# LOC100752211 – NADH-cytochrome b5 reductase in Cricetulus griseus [G3H3L4]

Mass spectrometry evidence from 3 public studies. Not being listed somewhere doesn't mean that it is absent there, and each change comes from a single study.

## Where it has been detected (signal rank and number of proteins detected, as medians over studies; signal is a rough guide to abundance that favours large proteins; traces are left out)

- CHO-K1GS cells | rank 1000 of 4700 (1 study)
- CHO-K1 cells | rank 1000 of 4400 (3 studies, 1000 to 1100)

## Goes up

- stationary phase (168 h) vs exponential growth phase (96 h), in non-antibody-producing CHO-K1GS cells grown in shake-flask culture: 1.6-fold (n=4)